Cacna1h Calcium voltage-gated channel subunit alpha1 H in Rattus norvegicus

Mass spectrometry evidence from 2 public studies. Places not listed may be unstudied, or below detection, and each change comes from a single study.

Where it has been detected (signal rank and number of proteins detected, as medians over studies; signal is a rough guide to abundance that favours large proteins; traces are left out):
  INS-1E cells: #6200 of 10000 (1 study)

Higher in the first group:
  hippocampus of 8.5-month-old male rats | NHE6 knockout vs wild type | 1.6x (n=7)

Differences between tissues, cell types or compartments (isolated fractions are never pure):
  Rattus norvegicus INS-1E cells | membrane fraction vs total lysate | 2.1x higher (n=3)